**RAB11B – RAB11B, member RAS oncogene family in Chlorocebus sabaeus [A0A0D9R6P7]**

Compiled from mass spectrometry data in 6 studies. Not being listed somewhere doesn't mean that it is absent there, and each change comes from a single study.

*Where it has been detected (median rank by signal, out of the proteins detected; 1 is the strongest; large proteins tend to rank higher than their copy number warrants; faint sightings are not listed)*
  COS-7 cells | #690 of 7900 (1 study)
  Vero E6 cells (Chlorocebus sabaeus with Severe acute respiratory syndrome coronavirus 2) | #340 of 1600 (5 studies, 240 to 2400)
  Vero E6 cells | #980 of 5100 (2 studies, 600 to 1400)